Metabolite changes with age in whole female Drosophila simulans

Virgin female Drosophila simulans were reared on banana medium and frozen whole at 5 or 31 days after eclosion. Polar metabolites were measured by targeted HILIC LC-MS/MS. Kynurenine is the first stable product of tryptophan breakdown along the kynurenine pathway.

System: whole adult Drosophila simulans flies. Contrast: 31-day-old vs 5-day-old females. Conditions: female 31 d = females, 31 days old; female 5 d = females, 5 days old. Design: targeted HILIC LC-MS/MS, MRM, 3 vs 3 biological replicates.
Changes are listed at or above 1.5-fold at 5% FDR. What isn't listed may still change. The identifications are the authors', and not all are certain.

Of 108 compounds compared, 1 was higher and none lower in “female 31 d” than in “female 5 d”.

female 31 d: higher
name	factor	replicates agreeing
Kynurenine	2.8x	3/3

Kynurenine clearly shifts, being higher in 31-day-old females. Flux through the kynurenine pathway has been linked to aging and lifespan in flies.